**Sus scrofa RPL31, Large ribosomal subunit protein eL31**

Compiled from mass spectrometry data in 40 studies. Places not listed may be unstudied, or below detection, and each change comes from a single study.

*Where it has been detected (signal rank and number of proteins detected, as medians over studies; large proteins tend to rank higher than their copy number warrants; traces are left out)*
pancreatic ductal organoids | rank 140 of 8300 (1 study)
ileum | rank 100 of 3300 (1 study)
WSL cells | rank 110 of 3300 (2 studies, 72 to 150)
distal colon | rank 120 of 3200 (1 study)
muscle satellite cells | rank 110 of 2700 (1 study)
jejunum | rank 140 of 3500 (1 study)
pancreas | rank 210 of 6500 (2 studies, 51 to 370)
duodenum | rank 170 of 3500 (1 study)
proximal colon | rank 210 of 3500 (1 study)
monocyte-derived macrophages | rank 55 of 170 (1 study)
monocyte-derived macrophages (Sus scrofa with Suid alphaherpesvirus 1) | rank 63 of 200 (1 study)
stomach fundus | rank 230 of 2400 (1 study)
stomach pylorus | rank 260 of 3000 (1 study)
cecum | rank 280 of 3500 (1 study)
monocyte-derived macrophages (Sus scrofa with African swine fever virus) | rank 99 of 270 (1 study)
liver | rank 370 of 3700 (2 studies, 96 to 650)
IPEC-J2 cells (Sus scrofa with Salmonella enterica) | rank 310 of 2100 (1 study)
lung | rank 540 of 6100 (1 study)
heart left ventricle | rank 460 of 3500 (1 study)
skeletal muscle | rank 400 of 2200 (2 studies, 340 to 460)
articular cartilage | rank 200 of 520 (1 study)
longissimus dorsi muscle | rank 650 of 5100 (1 study)
IPEC-J2 cells | rank 440 of 2000 (1 study)
left atrium | rank 720 of 5200 (1 study)
lung | rank 710 of 4600 (1 study)
left ventricle | rank 740 of 5000 (1 study)
right atrium | rank 800 of 5200 (1 study)
right ventricle | rank 810 of 5000 (1 study)
breast | rank 550 of 2200 (1 study)
small intestine submucosa | rank 460 of 1300 (1 study)
endometrium | rank 930 of 5100 (1 study)
jejunum (Sus scrofa domesticus with Porcine epidemic diarrhea virus) | rank 490 of 1300 (1 study)
peripheral blood mononuclear cells | rank 770 of 2800 (1 study)
granulosa cells | rank 1100 of 3700 (2 studies, 870 to 1300)
airway leukocytes | rank 880 of 2400 (1 study)
jejunum | rank 660 of 1300 (1 study)
kidney | rank 1100 of 3300 (1 study)
adenohypophysis | rank 1000 of 2600 (1 study)
caudate nucleus | rank 1400 of 5100 (1 study)
vocal fold | rank 800 of 1600 (1 study)
pituitary gland | rank 1700 of 6400 (1 study)
cerebral cortex | rank 1500 of 4600 (1 study)
oocytes | rank 930 of 1700 (1 study)
fermented sausage (Sus scrofa with Lactococcus lactis) | rank 1000 of 1900 (1 study)
heart | rank 900 of 1400 (1 study)
anterior pituitary cells | rank 2000 of 6400 (1 study)
lung lower lobe | rank 1700 of 3200 (1 study)
lung upper lobe | rank 1700 of 2900 (1 study)

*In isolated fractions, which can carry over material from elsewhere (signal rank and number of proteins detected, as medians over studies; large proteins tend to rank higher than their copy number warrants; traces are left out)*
liver, microsomes | rank 57 of 240 (1 study)
small intestine, extracellular matrix | rank 100 of 700 (1 study)
stomach, extracellular matrix | rank 160 of 560 (1 study)

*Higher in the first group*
jejunum of 7-day-old piglets; PEDV infection vs uninfected control: 1.6× (n=7)
liver microsomes of Göttingen minipigs; postnatal day 3 vs adult: 1.8× (n=4)
liver microsomes of Göttingen minipigs; postnatal day 1 vs adult: 2.1× (n=4)
liver microsomes of Göttingen minipigs; gestational day 108 vs adult: 2× (n=4)

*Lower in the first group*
backfat of Ningxiang barrow pigs; 240 days vs 60 days of age: 1.5× (n=3)
backfat of Ningxiang barrow pigs; 360 days vs 60 days of age: 1.4× (n=3)

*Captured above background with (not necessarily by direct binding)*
anti-GFP pull-downs from wild boar lung-derived WSL cells; GFP-BANF1 pull-down vs GFP alone, mock-infected: 4.2× (n=3)